**Drosophila melanogaster CG17323-RA – UDP-glucuronosyltransferase**

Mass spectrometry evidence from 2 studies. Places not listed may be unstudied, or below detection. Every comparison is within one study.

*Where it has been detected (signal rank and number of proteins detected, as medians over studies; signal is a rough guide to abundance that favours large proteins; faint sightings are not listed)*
• head; rank 3000 of 5300 (1 study)

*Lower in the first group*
• indirect flight muscles of adult Drosophila melanogaster | salm knockdown vs wild type | 4.1x (n=2)

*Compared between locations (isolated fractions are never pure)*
• Drosophila melanogaster | jump muscle vs flight muscle | 1.5x lower (n=2)